2-Phenylbutyric acid

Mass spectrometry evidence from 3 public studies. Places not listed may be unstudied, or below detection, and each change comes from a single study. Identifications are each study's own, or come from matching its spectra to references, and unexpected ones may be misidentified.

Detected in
- feces (Homo sapiens) [1 study]

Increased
- breast cancer vs healthy control — blood plasma of adult women — 1.6x (n=30)

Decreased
- grain-based chow vs low-fiber purified diet, both with anti-PD-1 — feces of female C57BL/6J mice bearing subcutaneous tumors — 3x (n=6)